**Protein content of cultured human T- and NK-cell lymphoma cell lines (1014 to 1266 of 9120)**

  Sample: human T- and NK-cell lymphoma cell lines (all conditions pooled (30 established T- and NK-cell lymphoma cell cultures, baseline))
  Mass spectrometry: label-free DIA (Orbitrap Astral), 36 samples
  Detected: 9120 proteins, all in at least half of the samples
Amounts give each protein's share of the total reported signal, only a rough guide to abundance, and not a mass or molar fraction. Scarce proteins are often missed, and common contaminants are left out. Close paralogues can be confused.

TNPO3: 0.018%; HEXB: 0.018%; PMVK: 0.018%; LRRC47: 0.018%; EIF2B4: 0.018%; UCK2: 0.018%; CHORDC1: 0.018%; SEC31A: 0.018%; TRIP13: 0.018%; CCAR1: 0.018%; DOHH: 0.018%; MTDH: 0.018%; DYNLRB1: 0.018%; CUL3: 0.018%; DPY30: 0.018%; LCMT1: 0.018%; TPD52: 0.018%; TCERG1: 0.018%; ZNRD2: 0.018%; APMAP: 0.018%; AASDHPPT: 0.018%; DAZAP1: 0.018%; VTA1: 0.018%; METAP2: 0.017%.
MSH2: 0.017%; NCAPD2: 0.017%; PDHA1: 0.017%; TIA1: 0.017%; WDR43: 0.017%; FAM136A: 0.017%; UGGT1: 0.017%; DTYMK: 0.017%; KPNA6: 0.017%; CZIB: 0.017%; MKI67: 0.017%; NMD3: 0.017%; PCMT1: 0.017%; SUPT16H: 0.017%; UBE2T: 0.017%; PPP5C: 0.017%; DDX21: 0.017%; RPS29: 0.017%; PRPSAP2: 0.017%; ACSL3: 0.017%; PYHIN1: 0.017%; RBM5: 0.017%; VCL: 0.017%; SBDS: 0.017%.
HINT2: 0.017%; ARMT1: 0.017%; ARHGAP1: 0.017%; TCOF1: 0.017%; XRN2: 0.017%; UGDH: 0.017%; PDXK: 0.017%; PRPF6: 0.017%; UBQLN4: 0.017%; STK26: 0.017%; NUMA1: 0.017%; RNASEH2A: 0.017%; SRP54: 0.017%; ELAC2: 0.017%; EIF2B3: 0.017%; KCNAB2: 0.017%; DCPS: 0.017%; CHCHD2: 0.017%; EDC4: 0.017%; CSTF2: 0.017%; FKBP2: 0.017%; BTF3L4: 0.017%; TASOR: 0.017%; AHCYL2: 0.017%.
WAS: 0.017%; MAPK1: 0.017%; NUP155: 0.017%; MTA2: 0.017%; DCXR: 0.016%; MYG1: 0.016%; NPC2: 0.016%; ACTR1A: 0.016%; CSNK2B: 0.016%; CD99: 0.016%; NUP93: 0.016%; ACTL6B: 0.016%; CDC73: 0.016%; NUP88: 0.016%; HSPBP1: 0.016%; OGFR: 0.016%; MYCBP: 0.016%; RAB14: 0.016%; DDX24: 0.016%; ENY2: 0.016%; ACTL6A: 0.016%; EIF2A: 0.016%; VWA8: 0.016%; CLPP: 0.016%.
DDX18: 0.016%; TNPO2: 0.016%; DHRS7: 0.016%; SAP18: 0.016%; CLPX: 0.016%; DNAJC8: 0.016%; SEPHS1: 0.016%; BAG2: 0.016%; PDCL3: 0.016%; GDI1: 0.016%; COPS4: 0.016%; EMD: 0.016%; DCK: 0.016%; NIPSNAP2: 0.016%; JUNB: 0.016%; TAF15: 0.016%; ECPAS: 0.016%; PFDN4: 0.016%; SNX5: 0.016%; FDXR: 0.016%; TAPBP: 0.016%; NUP133: 0.016%; HADHA: 0.016%; CNP: 0.016%.
DKC1: 0.016%; CARM1: 0.016%; MRPS23: 0.016%; CBR1: 0.016%; HTATSF1: 0.016%; STAU1: 0.016%; BCAT1: 0.016%; ATP5IF1: 0.016%; EIF4A2: 0.016%; PRIM1: 0.016%; RGPD8: 0.016%; UBR4: 0.016%; KIF11: 0.016%; RAB6A: 0.016%; WIPF1: 0.016%; PSMG2: 0.015%; SMC2: 0.015%; XPO5: 0.015%; PACSIN2: 0.015%; RIN1: 0.015%; UBL5: 0.015%; PBDC1: 0.015%; PRPF38B: 0.015%; PFDN1: 0.015%.
TARDBP: 0.015%; RBM17: 0.015%; PGLS: 0.015%; SKIC8: 0.015%; LRRC40: 0.015%; UFL1: 0.015%; TRIM25: 0.015%; DDX50: 0.015%; RANBP3: 0.015%; TUBB8: 0.015%; RAD50: 0.015%; PEA15: 0.015%; PDE12: 0.015%; ILKAP: 0.015%; HYPK: 0.015%; DNAJC2: 0.015%; TSFM: 0.015%; SNX6: 0.015%; PSMD10: 0.015%; UBE2V2: 0.015%; RBM12: 0.015%; SF1: 0.015%; RTN4: 0.015%; PHGDH: 0.015%.
NUP85: 0.015%; PPP4R3A: 0.015%; TSG101: 0.015%; NIT2: 0.015%; PPP3CB: 0.015%; CA2: 0.015%; MRTO4: 0.015%; AK4: 0.015%; DDOST: 0.015%; COPS5: 0.015%; COLGALT1: 0.015%; TPR: 0.015%; HLA-DRB1: 0.015%; PAK1: 0.015%; SLC1A5: 0.015%; NUTF2: 0.015%; YTHDF1: 0.015%; POLDIP2: 0.015%; ARHGEF1: 0.015%; TAGLN3: 0.015%; CYFIP1: 0.015%; DCTN3: 0.015%; PSIP1: 0.015%; POLE3: 0.015%.
UBA5: 0.015%; PSMB8: 0.015%; CKAP5: 0.015%; IVD: 0.015%; UQCRC1: 0.015%; NDRG3: 0.015%; MRPL12: 0.015%; GCDH: 0.015%; CBFB: 0.015%; PPP2CB: 0.015%; SEC23A: 0.015%; DAP3: 0.015%; UFD1: 0.015%; ATP1A3: 0.015%; NUCB1: 0.014%; PYGB: 0.014%; IST1: 0.014%; CKS1B: 0.014%; ENOPH1: 0.014%; DNMT1: 0.014%; PRMT8: 0.014%; RABGGTA: 0.014%; LETM1: 0.014%; IDH2: 0.014%.
ALDH16A1: 0.014%; COX5B: 0.014%; RTCA: 0.014%; ANXA1: 0.014%; CHD4: 0.014%; PPP6R1: 0.014%; SF3B4: 0.014%; CUL1: 0.014%; WDR82: 0.014%; MRPS27: 0.014%; KLHL6: 0.014%; SF3B5: 0.014%; MPST: 0.014%; OGA: 0.014%; YTHDF2: 0.014%; TNFRSF8: 0.014%; GLRX5: 0.014%; AGPS: 0.014%; OSTF1: 0.014%; ORM1: 0.014%; ATP6V1B2: 0.014%; OSGEP: 0.014%; PPP1R7: 0.014%; AK6: 0.014%.
RFC5: 0.014%; PPP1R12A: 0.014%; TFAM: 0.014%; CPSF3: 0.014%; ADI1: 0.014%; GFPT1: 0.014%; DPYSL3: 0.014%; FAM107B: 0.014%; IDH3B: 0.014%; SPTAN1: 0.014%; AMPD2: 0.014%; OAT: 0.014%; NUP153: 0.014%.